Title: Cer 16:1;O2/24:0

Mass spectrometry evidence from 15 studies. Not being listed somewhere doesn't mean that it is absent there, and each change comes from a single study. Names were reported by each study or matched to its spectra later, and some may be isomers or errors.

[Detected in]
  blood plasma (Mus musculus): 3 studies
  blood plasma (Homo sapiens): 2 studies
  ear skin (Mus musculus): 2 studies
  blood plasma (Canis lupus familiaris): 1 study
  17CM98 cells (Canis lupus familiaris): 1 study
  D17 cells (Canis lupus familiaris): 1 study
  aortic valve (Homo sapiens): 1 study
  U2OS cells (Homo sapiens): 1 study
  feces (Homo sapiens): 1 study
  HT-1080 cells (Homo sapiens): 1 study
  heart (Mus musculus): 1 study
  heart ventricle (Mus musculus): 1 study

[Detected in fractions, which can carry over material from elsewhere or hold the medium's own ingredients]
  skeletal muscle, mitochondria (Homo sapiens): 1 study
  kidney cortex, mitochondria (Rattus norvegicus): 1 study

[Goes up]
  fibrotic vs mildly diseased section [tricuspid aortic valve tissue from female patients with fibro-calcific aortic valve disease]: 3.6x (n=6)
  calcific vs mildly diseased section [tricuspid aortic valve tissue from female patients with fibro-calcific aortic valve disease]: 4.6x (n=6)
  calcific vs mildly diseased section [tricuspid aortic valve tissue from male patients with fibro-calcific aortic valve disease]: 2.5x (n=8)
  calcific vs mildly diseased section [bicuspid aortic valve tissue from female patients with fibro-calcific aortic valve disease]: 4.1x (n=4)
  calcific vs mildly diseased section [bicuspid aortic valve tissue from male patients with fibro-calcific aortic valve disease]: 2.8x (n=4)
  Spade vs wild type at 10 weeks [ear skin of mice at 10 weeks of age]: 2x (n=3)